**Schizosaccharomyces pombe Tubulin beta chain (nda3) [P05219]**

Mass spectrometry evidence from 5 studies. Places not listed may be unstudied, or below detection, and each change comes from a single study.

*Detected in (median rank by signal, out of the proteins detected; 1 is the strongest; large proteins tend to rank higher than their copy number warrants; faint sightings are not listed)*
• cultured cells  no. 340 of 1800 (4 studies, 220 to 380)

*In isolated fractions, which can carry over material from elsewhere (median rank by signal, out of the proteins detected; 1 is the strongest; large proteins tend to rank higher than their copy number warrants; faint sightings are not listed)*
• cultured cells, culture medium  no. 460 of 2800 (1 study)

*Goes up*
• phosphate starvation for 12 h vs phosphate-replete medium [culture medium of Schizosaccharomyces pombe cells grown in defined synthetic medium for 12 h]: 2.5-fold (n=3)